gdpP – Cyclic-di-AMP phosphodiesterase GdpP in Bacillus subtilis

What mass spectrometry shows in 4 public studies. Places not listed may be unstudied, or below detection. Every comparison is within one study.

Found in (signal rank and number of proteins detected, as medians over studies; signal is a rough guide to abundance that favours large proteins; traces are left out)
- cultured cells | #1000 of 1700 (3 studies, 880 to 1300)
- pellicle biofilm | #1700 of 2500 (1 study)

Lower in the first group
- 3% ethanol (60 min) vs untreated [Bacillus subtilis PY79 wild-type cells]: 2.4x (n=3)
- 3% ethanol (60 min) vs untreated, in stressosome deletion strain [Bacillus subtilis PY79 cells with clean deletion of rsbRA-rsbS and all other stressosome components]: 1.5x (n=3)